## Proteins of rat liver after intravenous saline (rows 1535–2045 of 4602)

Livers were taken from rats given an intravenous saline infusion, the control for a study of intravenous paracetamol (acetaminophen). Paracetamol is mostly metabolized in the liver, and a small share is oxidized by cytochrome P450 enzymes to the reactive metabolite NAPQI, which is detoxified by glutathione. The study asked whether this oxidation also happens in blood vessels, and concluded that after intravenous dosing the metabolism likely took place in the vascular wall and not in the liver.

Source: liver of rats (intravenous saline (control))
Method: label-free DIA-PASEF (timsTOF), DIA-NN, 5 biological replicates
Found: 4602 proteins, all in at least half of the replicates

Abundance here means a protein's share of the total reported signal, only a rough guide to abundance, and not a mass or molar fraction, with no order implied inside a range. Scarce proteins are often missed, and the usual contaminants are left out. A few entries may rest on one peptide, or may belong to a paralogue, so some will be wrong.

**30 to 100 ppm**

| Gene name | Accession | Description |
| --- | --- | --- |
| Aarsd1 | Q5XI97 | Alanyl-tRNA editing protein Aarsd1 |
| Abca6 | Abca6 |  |
| Abcb10 | Abcb10 |  |
| Abcb9 | Q9QYJ4 | ABC-type oligopeptide transporter ABCB9 |
| Abcd1 | D3ZHR2 | ATP-binding cassette sub-family D member 1 |
| Abcf1 | Q6MG08 | ATP-binding cassette sub-family F member 1 |
| Abhd1 | Q5RK23 | Protein ABHD1 |
| Abhd4 | Abhd4 |  |
| Acbd3 | Q7TNY6 | Golgi resident protein GCP60 |
| Acmsd | Q8R5M5 | 2-amino-3-carboxymuconate-6-semialdehyde decarboxylase |
| Acot13 | Acot13 |  |
| Acot4 | Acot4 |  |
| Actbl2 | Actbl2 |  |
| Actr1b | Actr1b |  |
| Ada | Q920P6 | Adenosine deaminase |
| Adck5 | Adck5 |  |
| Adprhl2 | Adprhl2 |  |
| Adrm1 | Q9JMB5 | Proteasomal ubiquitin receptor ADRM1 |
| Afap1 | Q8VH46 | Actin filament-associated protein 1 |
| Afdn | O35889 | Afadin |
| Agfg2 | Agfg2 |  |
| Agt | P01015 | Angiotensinogen |
| Akap1 | O88884 | A-kinase anchor protein 1, mitochondrial |
| Akr1b1 | P07943 | Aldo-keto reductase family 1 member B1 |
| Akr1c15 | D3ZF77 | Aldo-keto reductase family 1 member C15 |
| Alg5 | Alg5 |  |
| Amfr | Amfr |  |
| Ang2 | Ang2 |  |
| Angptl3 | Angptl3 |  |
| Ankfy1 | Ankfy1 |  |
| Anpep | P15684 | Aminopeptidase N |
| Anxa1 | P07150 | Annexin A1 |
| Ap2a1 | Ap2a1 |  |
| Ap2a2 | P18484 | AP-2 complex subunit alpha-2 |
| Ap3d1 | Ap3d1 |  |
| Apex1 | P43138 | DNA repair nuclease/redox regulator APEX1 |
| Apoc3 | P06759 | Apolipoprotein C-III |
| Apool | Apool |  |
| Aqp1 | P29975 | Aquaporin-1 |
| Arfgap3 | Q4KLN7 | ADP-ribosylation factor GTPase-activating protein 3 |
| Arfip1 | Q9JHU5 | Arfaptin-1 |
| Arhgdib | Arhgdib |  |
| Arhgef1 | Q9Z1I6 | Rho guanine nucleotide exchange factor 1 |
| Arih1 | Arih1 |  |
| Armc10 | B1WBW4 | Armadillo repeat-containing protein 10 |
| Armt1 | Q6AYT5 | Damage-control phosphatase ARMT1 |
| Arpc1b | O88656 | Actin-related protein 2/3 complex subunit 1B |
| Arpc5 | Q4KLF8 | Actin-related protein 2/3 complex subunit 5 |
| Arpin | Arpin |  |
| Aspscr1 | Aspscr1 |  |
| Atg3 | Q6AZ50 | Ubiquitin-like-conjugating enzyme ATG3 |
| Atl2 | Atl2 |  |
| Atp13a1 | Atp13a1 |  |
| Atp6v0a1 | P25286 | V-type proton ATPase 116 kDa subunit a 1 |
| Atxn3 | O35815 | Ataxin-3 |
| Aup1 | A1L134 | Lipid droplet-regulating VLDL assembly factor AUP1 |
| B2m | P07151 | Beta-2-microglobulin |
| Bckdk | Q00972 | Branched-chain alpha-ketoacid dehydrogenase kinase |
| Blmh | P70645 | Bleomycin hydrolase |
| Bop1 | Q562C2 | Ribosome biogenesis protein BOP1 |
| Bpnt1 | Q9Z1N4 | 3'(2'),5'-bisphosphate nucleotidase 1 |
| Brcc3 | B2RYM5 | Lys-63-specific deubiquitinase BRCC36 |
| Bzw1 | Q6P7P5 | eIF5-mimic protein 2 |
| C1r | C1r |  |
| C8a | C8a |  |
| C8b | P55314 | Complement component C8 beta chain |
| Cad | Cad |  |
| Capg | Q6AYC4 | Macrophage-capping protein |
| Capza1 | B2GUZ5 | F-actin-capping protein subunit alpha-1 |
| Cars | Cars |  |
| Casp3 | P55213 | Caspase-3 |
| Casp7 | Casp7 |  |
| Ccar2 | Ccar2 |  |
| Ccdc47 | Q5U2X6 | PAT complex subunit CCDC47 |
| Ccdc90b | Q4V897 | Coiled-coil domain-containing protein 90B, mitochondrial |
| Ccdc93 | Q5BJT7 | Coiled-coil domain-containing protein 93 |
| Cd14 | Q63691 | Monocyte differentiation antigen CD14 |
| Cd2ap | F1LRS8 | CD2-associated protein |
| Cd302 | Q5FVR3 | CD302 antigen |
| Cd48 | P10252 | CD48 antigen |
| Cdh5 | Cdh5 |  |
| Cdv3 | Q5XIM5 | Protein CDV3 homolog |
| Cept1 | Q6AXM5 | Choline/ethanolaminephosphotransferase 1 |
| Cers6 | Cers6 |  |
| Ces1c | P10959 | Carboxylesterase 1C |
| Cfhr1 | Cfhr1 |  |
| Cgn | Cgn |  |
| Champ1 | Champ1 |  |
| Ciao1 | Q5M7T1 | Probable cytosolic iron-sulfur protein assembly protein CIAO1 |
| Ciapin1 | Q5XID1 | Anamorsin |
| Clint1 | Clint1 |  |
| Clptm1 | Clptm1 |  |
| Cnot1 | Cnot1 |  |
| Cnp | P13233 | 2',3'-cyclic-nucleotide 3'-phosphodiesterase |
| Col11a2 | Col11a2 |  |
| Col18a1 | Col18a1 |  |
| Col1a1 | P02454 | Collagen alpha-1(I) chain |
| Commd5 | Q9ERR2 | COMM domain-containing protein 5 |
| Commd9 | Commd9 |  |
| Copg2 | D4ABY2 | Coatomer subunit gamma-2 |
| Coro1c | Coro1c |  |
| Coro7 | O35828 | Coronin-7 |
| Cr1l | Q63135 | Complement component receptor 1-like protein |
| Creld2 | Q4G063 | Protein disulfide isomerase Creld2 |
| Crk | Q63768 | Adapter molecule crk |
| Csnk2a2 | Csnk2a2 |  |
| Ctbs | Q01460 | Di-N-acetylchitobiase |
| Ctsd | P24268 | Cathepsin D |
| Cul4b | Cul4b |  |
| Cul5 | Q9JJ31 | Cullin-5 |
| Cxadr | Q9R066 | Coxsackievirus and adenovirus receptor homolog |
| Cyp2a2 | P15149 | Cytochrome P450 2A2 |
| Cyp2a3 | P20812 | Cytochrome P450 2A3 |
| Cyp8b1 | Cyp8b1 |  |
| Czib | Q498R7 | CXXC motif containing zinc binding protein |
| Dad1 | P61805 | Dolichyl-diphosphooligosaccharide--protein glycosyltransferase subunit DAD1 |
| Dap | Q9QX67 | Death-associated protein 1 |
| Dazap1 | Dazap1 |  |
| Ddrgk1 | Ddrgk1 |  |
| Ddt | P80254 | D-dopachrome decarboxylase |
| Dglucy | Dglucy |  |
| Dhrs7 | Dhrs7 |  |
| Dhx15 | Dhx15 |  |
| Diaph1 | F1M775 | Protein diaphanous homolog 1 |
| Dido1 | Dido1 |  |
| Dmac2 | Q5I0I4 | Distal membrane-arm assembly complex protein 2 |
| Dmd | P11530 | Dystrophin |
| Dnajb12 | Dnajb12 |  |
| Dnajc11 | Dnajc11 |  |
| Dnajc7 | Dnajc7 |  |
| Dnm2 | P39052 | Dynamin-2 |
| Dpm1 | Dpm1 |  |
| Dpp7 | Q9EPB1 | Dipeptidyl peptidase 2 |
| Dus2 | Dus2 |  |
| Dus3l | Q3KRC5 | tRNA-dihydrouridine(47) synthase [NAD(P)(+)]-like |
| Dusp23 | Dusp23 |  |
| Ebp | Q9JJ46 | 3-beta-hydroxysteroid-Delta(8),Delta(7)-isomerase |
| Ece1 | P42893 | Endothelin-converting enzyme 1 |
| Ecm1 | Q62894 | Extracellular matrix protein 1 |
| Ehd2 | Q4V8H8 | EH domain-containing protein 2 |
| Eif2a | Eif2a |  |
| Eif2s3y | C9WPN6 | Eukaryotic translation initiation factor 2 subunit 3, Y-linked |
| Eif3i | B0BNA7 | Eukaryotic translation initiation factor 3 subunit I |
| Eif3k | Eif3k |  |
| Eif4g2 | Eif4g2 |  |
| Eif4h | Q5XI72 | Eukaryotic translation initiation factor 4H |
| Emc10 | Q6AYH6 | ER membrane protein complex subunit 10 |
| Emc3 | Q5U2V8 | ER membrane protein complex subunit 3 |
| Emc6 | Emc6 |  |
| Eml4 | Eml4 |  |
| ENSRNOG00000018923 | ENSRNOG00000018923 |  |
| ENSRNOG00000048277 | ENSRNOG00000048277 |  |
| ENSRNOG00000055942 | ENSRNOG00000055942 |  |
| ENSRNOG00000056278 | ENSRNOG00000056278 |  |
| ENSRNOG00000061844 | ENSRNOG00000061844 |  |
| Eny2 | Eny2 |  |
| Epb41 | Epb41 |  |
| Epb41l2 | Epb41l2 |  |
| Ephx2 | P80299 | Bifunctional epoxide hydrolase 2 |
| Epm2aip1 | Epm2aip1 |  |
| Erap1 | Q9JJ22 | Endoplasmic reticulum aminopeptidase 1 |
| Erc1 | Q811U3 | ELKS/Rab6-interacting/CAST family member 1 |
| Ergic3 | Ergic3 |  |
| Esrp2 | B2RYJ8 | Epithelial splicing regulatory protein 2 |
| Exoc5 | P97878 | Exocyst complex component 5 |
| Ext2 | Ext2 |  |
| Ezr | P31977 | Ezrin |
| F10 | Q63207 | Coagulation factor X |
| Faf1 | Q924K2 | FAS-associated factor 1 |
| Faf2 | Q5BK32 | FAS-associated factor 2 |
| Fam234a | Q5M7W6 | Protein FAM234A |
| Fbln1 | Fbln1 |  |
| Fhit | Q9JIX3 | Bis(5'-adenosyl)-triphosphatase |
| Flywch1 | Flywch1 |  |
| Fxyd1 | O08589 | Phospholemman |
| Gart | Gart |  |
| Gch1 | P22288 | GTP cyclohydrolase 1 |
| Get3 | G3V9T7 | ATPase Get3 |
| Gfer | Q63042 | FAD-linked sulfhydryl oxidase ALR |
| Gimd1 | B0BMZ3 | GTPase IMAP family member GIMD1 |
| Glod4 | Q5I0D1 | Glyoxalase domain-containing protein 4 |
| Gmfb | Q63228 | Glia maturation factor beta |
| Gna13 | Q6Q7Y5 | Guanine nucleotide-binding protein subunit alpha-13 |
| Gnai3 | P08753 | Guanine nucleotide-binding protein G(i) subunit alpha-3 |
| Gnl1 | Q6MG06 | Guanine nucleotide-binding protein-like 1 |
| Golgb1 | Golgb1 |  |
| Golim4 | Q5BJK8 | Golgi integral membrane protein 4 |
| Gosr1 | Q62931 | Golgi SNAP receptor complex member 1 |
| Gpam | P97564 | Glycerol-3-phosphate acyltransferase 1, mitochondrial |
| Gripap1 | Q9JHZ4 | GRIP1-associated protein 1 |
| Gspt1 | Gspt1 |  |
| Gstm6l | Gstm6l |  |
| H1-0 | P43278 | Histone H1.0 |
| H1-4 | P15865 | Histone H1.4 |
| H1-5 | D3ZBN0 | Histone H1.5 |
| Hectd3 | Hectd3 |  |
| Higd1a | Q8VH49 | HIG1 domain family member 1A, mitochondrial |
| Hint3 | Q8K3P7 | Adenosine 5'-monophosphoramidase HINT3 |
| Hm13 | Hm13 |  |
| Hnrnpll | Hnrnpll |  |
| Hnrnpr | Hnrnpr |  |
| Hnrnpul1 | Hnrnpul1 |  |
| Hscb | Hscb |  |
| Hsd17b7 | Q62904 | 3-keto-steroid reductase/17-beta-hydroxysteroid dehydrogenase 7 |
| Hspb8 | Q9EPX0 | Heat shock protein beta-8 |
| Htatsf1 | Htatsf1 |  |
| Huwe1 | P51593 | E3 ubiquitin-protein ligase HUWE1 |
| Icam1 | Q00238 | Intercellular adhesion molecule 1 |
| Ido2 | F1LV46 | Indoleamine 2,3-dioxygenase 2 |
| Igf2r | Igf2r |  |
| Ilf3 | Q9JIL3 | Interleukin enhancer-binding factor 3 |
| Impdh2 | E9PU28 | Inosine-5'-monophosphate dehydrogenase 2 |
| Inmt | Inmt |  |
| Ipo5 | Ipo5 |  |
| Isca2 | Isca2 |  |
| Iscu | Iscu |  |
| Isg15 | Isg15 |  |
| Isyna1 | Q6AYK3 | Inositol-3-phosphate synthase 1 |
| Itga2b | Itga2b |  |
| Itgav | Itgav |  |
| Itih1 | Itih1 |  |
| Ivns1abp | Ivns1abp |  |
| Iyd | Q5BK17 | Iodotyrosine deiodinase 1 |
| Kank2 | D3ZD05 | KN motif and ankyrin repeat domain-containing protein 2 |
| Kif13b | Kif13b |  |
| Kif1b | O88658 | Kinesin-like protein KIF1B |
| Kng1 | P08934 | Kininogen-1 |
| Lama2 | Lama2 |  |
| Lamtor1 | Q6P791 | Ragulator complex protein LAMTOR1 |
| Lamtor5 | Lamtor5 |  |
| Larp1 | Larp1 |  |
| Lcp1 | Lcp1 |  |
| Ldlr | P35952 | Low-density lipoprotein receptor |
| Lgals1 | P11762 | Galectin-1 |
| Lgals8 | Q62665 | Galectin-8 |
| Lima1 | F1LR10 | LIM domain and actin-binding protein 1 |
| Lin7c | Q792I0 | Protein lin-7 homolog C |
| Lingo4 | Lingo4 |  |
| Lipc | P07867 | Hepatic triacylglycerol lipase |
| Llgl2 | Llgl2 |  |
| Lmnb1 | P70615 | Lamin-B1 |
| LOC100912618 | LOC100912618 |  |
| LOC103690005 | LOC103690005 |  |
| LOC681410 | LOC681410 |  |
| Lrba | Lrba |  |
| Lrrc41 | Q5M9H1 | Leucine-rich repeat-containing protein 41 |
| Lrrc47 | Lrrc47 |  |
| Lsr | Q9WU74 | Lipolysis-stimulated lipoprotein receptor |
| Luc7l2 | Luc7l2 |  |
| Lyrm4 | Lyrm4 |  |
| M6pr | Q6AY20 | Cation-dependent mannose-6-phosphate receptor |
| Maip1 | Q6AY04 | m-AAA protease-interacting protein 1, mitochondrial |
| Man1a1 | Man1a1 |  |
| Man2a1 | P28494 | Alpha-mannosidase 2 |
| Map2k1 | Q01986 | Dual specificity mitogen-activated protein kinase kinase 1 |
| Map2k2 | P36506 | Dual specificity mitogen-activated protein kinase kinase 2 |
| Map4 | Q5M7W5 | Microtubule-associated protein 4 |
| March5 | March5 |  |
| Mat2a | P18298 | S-adenosylmethionine synthase isoform type-2 |
| Mavs | Q66HG9 | Mitochondrial antiviral-signaling protein |
| Mcat | Mcat |  |
| Mcu | Mcu |  |
| Mgll | Q8R431 | Monoglyceride lipase |
| Mgst3 | Mgst3 |  |
| Mia3 | Mia3 |  |
| Mief1 | Q5XIS8 | Mitochondrial dynamics protein MID51 |
| Mif4gd | Q6AXU7 | MIF4G domain-containing protein |
| Mmab | Mmab |  |
| Mocos | Mocos |  |
| Mocs3 | Mocs3 |  |
| Mrpl39 | Mrpl39 |  |
| Mrpl4 | Mrpl4 |  |
| Mrpl50 | Mrpl50 |  |
| Mrps5 | Mrps5 |  |
| Msrb2 | Q4FZX5 | Methionine-R-sulfoxide reductase B2, mitochondrial |
| Mtfp1 | Mtfp1 |  |
| Mthfs | Mthfs |  |
| Mtx1 | Mtx1 |  |
| Mtx2 | Mtx2 |  |
| Myadm | Q6VBQ5 | Myeloid-associated differentiation marker |
| Mybbp1a | O35821 | Myb-binding protein 1A |
| Myef2 | Myef2 |  |
| Myg1 | Q641W2 | MYG1 exonuclease |
| Myh9 | Q62812 | Myosin-9 |
| Myo7a | Myo7a |  |
| Nadk | Nadk |  |
| Naga | Q66H12 | Alpha-N-acetylgalactosaminidase |
| Nagk | P81799 | N-acetyl-D-glucosamine kinase |
| Nat8 | Q9QXT3 | N-acetyltransferase 8 |
| Nbas | Nbas |  |
| Ndufa8 | Ndufa8 |  |
| Ndufaf2 | Ndufaf2 |  |
| Ndufaf3 | O08776 | NADH dehydrogenase [ubiquinone] 1 alpha subcomplex assembly factor 3 |
| Ndufaf5 | B2GV71 | Arginine-hydroxylase NDUFAF5, mitochondrial |
| Ndufb3 | Ndufb3 |  |
| Ndufb6 | Ndufb6 |  |
| Ndufs8 | Ndufs8 |  |
| Necap2 | Q6P756 | Adaptin ear-binding coat-associated protein 2 |
| Nedd8 | Q71UE8 | Ubiquitin-like protein NEDD8 |
| Nek9 | Nek9 |  |
| Ngly1 | Q5XI55 | Peptide-N(4)-(N-acetyl-beta-glucosaminyl)asparagine amidase |
| Nipsnap3b | Nipsnap3b |  |
| Nme1 | Q05982 | Nucleoside diphosphate kinase A |
| Nmt1 | Q8K1Q0 | Glycylpeptide N-tetradecanoyltransferase 1 |
| Nnmt | Nnmt |  |
| Npc1 | Npc1 |  |
| Npm1 | P13084 | Nucleophosmin |
| Nrdc | P47245 | Nardilysin |
| Nt5c3b | Q6AYP7 | 7-methylguanosine phosphate-specific 5'-nucleotidase |
| Nt5e | P21588 | 5'-nucleotidase |
| Nubp1 | Q5I0L4 | Cytosolic Fe-S cluster assembly factor NUBP1 |
| Nudt14 | Nudt14 |  |
| Nudt16 | Nudt16 |  |
| Nudt4 | Q99MY2 | Diphosphoinositol polyphosphate phosphohydrolase 2 |
| Nudt5 | Q6AY63 | ADP-sugar pyrophosphatase |
| Nup205 | Nup205 |  |
| Nup93 | Q66HC5 | Nuclear pore complex protein Nup93 |
| Nxpe4 | Q5XI89 | NXPE family member 4 |
| Orm1 | P02764 | Alpha-1-acid glycoprotein |
| Osbp | Osbp |  |
| Ostf1 | Q6P686 | Osteoclast-stimulating factor 1 |
| Oxnad1 | Oxnad1 |  |
| Oxsm | Oxsm |  |
| Pabpn1 | Pabpn1 |  |
| Paics | P51583 | Bifunctional phosphoribosylaminoimidazole carboxylase/phosphoribosylaminoimidazole succinocarboxamide synthetase |
| Palmd | Q4KM62 | Palmdelphin |
| Pbxip1 | A2VD12 | Pre-B-cell leukemia transcription factor-interacting protein 1 |
| Pdcd5 | Pdcd5 |  |
| Pdhx | Pdhx |  |
| Pdk1 | Q63065 | [Pyruvate dehydrogenase (acetyl-transferring)] kinase isozyme 1, mitochondrial |
| Pdk2 | Q64536 | [Pyruvate dehydrogenase (acetyl-transferring)] kinase isozyme 2, mitochondrial |
| Pdxdc1 | Pdxdc1 |  |
| Pex1 | Pex1 |  |
| Pfdn1 | Pfdn1 |  |
| Pfdn6 | Pfdn6 |  |
| Pgm2 | Pgm2 |  |
| Pin4 | Pin4 |  |
| Pkm | P11980 | Pyruvate kinase PKM |
| Pkp3 | Pkp3 |  |
| Pm20d1 | Pm20d1 |  |
| Pmpcb | Q03346 | Mitochondrial-processing peptidase subunit beta |
| Pmvk | Pmvk |  |
| Pnkd | Pnkd |  |
| Poglut1 | G3V9D0 | Protein O-glucosyltransferase 1 |
| Ppfibp1 | Ppfibp1 |  |
| Ppfibp2 | Ppfibp2 |  |
| Ppox | Ppox |  |
| Ppp1r14a | Q99MC0 | Protein phosphatase 1 regulatory subunit 14A |
| Ppp3ca | P63329 | Protein phosphatase 3 catalytic subunit alpha |
| Prkaa1 | P54645 | 5'-AMP-activated protein kinase catalytic subunit alpha-1 |
| Prkaa2 | Q09137 | 5'-AMP-activated protein kinase catalytic subunit alpha-2 |
| Prkaca | P27791 | cAMP-dependent protein kinase catalytic subunit alpha |
| Prpf3 | Prpf3 |  |
| Prpsap2 | O08618 | Phosphoribosyl pyrophosphate synthase-associated protein 2 |
| Prx | Q63425 | Periaxin |
| Prxl2a | Q6AXX6 | Peroxiredoxin-like 2A |
| Prxl2b | D3ZVR7 | Prostamide/prostaglandin F synthase |
| Ptdss1 | Q5PQL5 | Phosphatidylserine synthase 1 |
| Ptgfrn | Q62786 | Prostaglandin F2 receptor negative regulator |
| Ptprd | Ptprd |  |
| Purb | Q68A21 | Transcriptional regulator protein Pur-beta |
| Rab2a | P05712 | Ras-related protein Rab-2A |
| Rab33b | Rab33b |  |
| Rabep1 | O35550 | Rab GTPase-binding effector protein 1 |
| Rabep2 | Q62835 | Rab GTPase-binding effector protein 2 |
| Rac1 | Q6RUV5 | Ras-related C3 botulinum toxin substrate 1 |
| Rad23b | Q4KMA2 | UV excision repair protein RAD23 homolog B |
| Ranbp2 | Ranbp2 |  |
| Rbbp7 | Q71UF4 | Histone-binding protein RBBP7 |
| Rbbp9 | O88350 | Serine hydrolase RBBP9 |
| Rbm39 | Rbm39 |  |
| Rbm47 | Q66H68 | RNA-binding protein 47 |
| Rer1 | Q498C8 | Protein RER1 |
| Rexo2 | Q5U1X1 | Oligoribonuclease, mitochondrial |
| RGD1564804 | RGD1564804 |  |
| Rheb | Q62639 | GTP-binding protein Rheb |
| Rhoc | Rhoc |  |
| Rhog | Rhog |  |
| Ric8a | Q80ZG1 | Chaperone Ric-8A |
| Rnf170 | Rnf170 |  |
| Rnf185 | Q568Y3 | E3 ubiquitin-protein ligase RNF185 |
| Rpl39 | P62893 | Large ribosomal subunit protein eL39 |
| Rtn4ip1 | Rtn4ip1 |  |
| Ruvbl2 | Ruvbl2 |  |
| Saa4 | Saa4 |  |
| Sar1a | Sar1a |  |
| Sarnp | Q498U4 | SAP domain-containing ribonucleoprotein |
| Sbds | Q5RK30 | Ribosome maturation protein SBDS |
| Scfd1 | Q62991 | Sec1 family domain-containing protein 1 |
| Scg2 | P10362 | Secretogranin-2 |
| Scpep1 | Q920A6 | Retinoid-inducible serine carboxypeptidase |
| Sdhd | Q6PCT8 | Succinate dehydrogenase [ubiquinone] cytochrome b small subunit, mitochondrial |
| Sec13 | Q5XFW8 | Protein SEC13 homolog |
| Sec16a | Sec16a |  |
| Sec16b | Q75N33 | Protein transport protein Sec16B |
| Sec24a | Sec24a |  |
| Sec24d | Sec24d |  |
| Sec62 | Sec62 |  |
| Sec63 | Sec63 |  |
| Sel1l | Q80Z70 | Protein sel-1 homolog 1 |
| Septin2 | Q91Y81 | Septin-2 |
| Serpina3m | Q63556 | Serine protease inhibitor A3M |
| Serpina4 | Serpina4 |  |
| Sf3a1 | Sf3a1 |  |
| Sf3b2 | Sf3b2 |  |
| Sfxn2 | Sfxn2 |  |
| Sgpl1 | Q8CHN6 | Sphingosine-1-phosphate lyase 1 |
| Sh3glb2 | Q5PPJ9 | Endophilin-B2 |
| Shc1 | Q5M824 | SHC-transforming protein 1 |
| Sirt5 | Q68FX9 | NAD-dependent protein deacylase sirtuin-5, mitochondrial |
| Slc25a12 | F1LX07 | Electrogenic aspartate/glutamate antiporter SLC25A12, mitochondrial |
| Slc25a46 | Q5EB62 | Mitochondrial outer membrane protein SLC25A46 |
| Slc28a1 | Q62674 | Sodium/nucleoside cotransporter 1 |
| Slc28a2 | Q62773 | Sodium/nucleoside cotransporter 2 |
| Slc30a9 | Slc30a9 |  |
| Slc35a3 | Q6AXR5 | UDP-N-acetylglucosamine transporter |
| Slc3a2 | Q794F9 | Amino acid transporter heavy chain SLC3A2 |
| Slco1a1 | P46720 | Solute carrier organic anion transporter family member 1A1 |
| Slco1b2 | Q9QZX8 | Solute carrier organic anion transporter family member 1B2 |
| Slco2a1 | Q00910 | Solute carrier organic anion transporter family member 2A1 |
| Slco2b1 | Q9JHI3 | Solute carrier organic anion transporter family member 2B1 |
| Slirp | Slirp |  |
| Smap2 | Smap2 |  |
| Smc3 | P97690 | Structural maintenance of chromosomes protein 3 |
| Smim26 | Smim26 |  |
| Smpdl3b | Smpdl3b |  |
| Smu1 | Q99M63 | WD40 repeat-containing protein SMU1 |
| Snrnp70 | Snrnp70 |  |
| Snrpc | D3ZCL3 | U1 small nuclear ribonucleoprotein C |
| Snx27 | Q8K4V4 | Sorting nexin-27 |
| Snx9 | Snx9 |  |
| Sorbs2 | O35413 | Sorbin and SH3 domain-containing protein 2 |
| Sptb | Sptb |  |
| Sptbn2 | Q9QWN8 | Spectrin beta chain, non-erythrocytic 2 |
| Sri | Sri |  |
| Srp19 | Srp19 |  |
| Ssbp1 | P28042 | Single-stranded DNA-binding protein, mitochondrial |
| Stab2 | Q8CFM6 | Stabilin-2 |
| Stat2 | Stat2 |  |
| Steap3 | Q5RKL5 | Metalloreductase STEAP3 |
| Stim1 | P84903 | Stromal interaction molecule 1 |
| Strap | Q5XIG8 | Serine-threonine kinase receptor-associated protein |
| Strn | P70483 | Striatin |
| Stx12 | G3V7P1 | Syntaxin-12 |
| Stx4 | Q08850 | Syntaxin-4 |
| Sumf2 | Sumf2 |  |
| Supt5h | Supt5h |  |
| Swap70 | Swap70 |  |
| Synm | Synm |  |
| Sypl1 | Sypl1 |  |
| Taf6l | Taf6l |  |
| Tardbp | Tardbp |  |
| Tat | P04694 | Tyrosine aminotransferase |
| Tatdn1 | Tatdn1 |  |
| Tcerg1 | Tcerg1 |  |
| Tdrd7 | Q9R1R4 | Tudor domain-containing protein 7 |
| Tex264 | Tex264 |  |
| Thrap3 | Q5M7V8 | Thyroid hormone receptor-associated protein 3 |
| Tjp2 | Tjp2 |  |
| Tln2 | Tln2 |  |
| Tmed1 | Q5BK85 | Transmembrane emp24 domain-containing protein 1 |
| Tmem11 | B0BN86 | Transmembrane protein 11, mitochondrial |
| Tmem33 | Q9Z142 | Transmembrane protein 33 |
| Tmlhe | Q91ZW6 | Trimethyllysine dioxygenase, mitochondrial |
| Tollip | A2RUW1 | Toll-interacting protein |
| Tom1 | Tom1 |  |
| Tor1aip1 | Q5PQX1 | Torsin-1A-interacting protein 1 |
| Tpr | F1MA98 | Nucleoprotein TPR |
| Tra2b | P62997 | Transformer-2 protein homolog beta |
| Trim14 | Trim14 |  |
| Trim25 | Trim25 |  |
| Trim28 | O08629 | Transcription intermediary factor 1-beta |
| Trnt1 | Trnt1 |  |
| Tsg101 | Q6IRE4 | Tumor susceptibility gene 101 protein |
| Tsnax | Q9JHB5 | Translin-associated protein X |
| Tspan31 | Q5U1V9 | Tetraspanin-31 |
| Ttc37 | Ttc37 |  |
| Ttll12 | Ttll12 |  |
| Tut7 | Tut7 |  |
| Txndc15 | Q5BJT4 | Thioredoxin domain-containing protein 15 |
| Tysnd1 | Tysnd1 |  |
| Uba5 | Q5M7A4 | Ubiquitin-like modifier-activating enzyme 5 |
| Ubap2l | Ubap2l |  |
| Ubash3a | Ubash3a |  |
| Ube2k | Ube2k |  |
| Ube2z | Q3B7D1 | Ubiquitin-conjugating enzyme E2 Z |
| Ube4a | Q6P7A2 | Ubiquitin conjugation factor E4 A |
| Ubl4a | B2GV38 | Ubiquitin-like protein 4A |
| Ubqln2 | Ubqln2 |  |
| Ubr4 | Q2TL32 | E3 ubiquitin-protein ligase UBR4 |
| Ubxn1 | Q499N6 | UBX domain-containing protein 1 |
| Ubxn4 | Q5HZY0 | UBX domain-containing protein 4 |
| Ufd1 | Q9ES53 | Ubiquitin recognition factor in ER-associated degradation protein 1 |
| Ugt1a6 | P08430 | UDP-glucuronosyltransferase 1A6 |
| Ugt2a3 | Ugt2a3 |  |
| Unc45a | Q32PZ3 | Protein unc-45 homolog A |
| Upp1 | Upp1 |  |
| Usp14 | Usp14 |  |
| Usp15 | Q9R085 | Ubiquitin carboxyl-terminal hydrolase 15 |
| Usp47 | Usp47 |  |
| Ust5r | Ust5r |  |
| Vps13c | Vps13c |  |
| Washc4 | Washc4 |  |
| Wbp2 | Q8R478 | WW domain-binding protein 2 |
| Yipf6 | Q4QQU5 | Protein YIPF6 |
| Yod1 | Q32Q05 | Ubiquitin thioesterase OTU1 |
| Ywhah | P68511 | 14-3-3 protein eta |
| Ywhaq | P68255 | 14-3-3 protein theta |
| Zbtb20 | Zbtb20 |  |
| Zbtb7b | Zbtb7b |  |
| Zpr1 | Zpr1 |  |